== Cytochrome b559 subunit beta (psbF) in Oryza sativa ==

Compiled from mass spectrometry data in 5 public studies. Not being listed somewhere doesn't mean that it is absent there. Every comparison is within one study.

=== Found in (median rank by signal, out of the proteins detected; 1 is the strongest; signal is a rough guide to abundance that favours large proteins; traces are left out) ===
- leaf	#880 of 7700 (4 studies, 33 to 2500)
- seedling	#2200 of 4200 (1 study)
- seed	#3100 of 6000 (1 study)

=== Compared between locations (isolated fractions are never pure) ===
- Oryza sativa | seed vs leaf | 1.5x lower (n=3)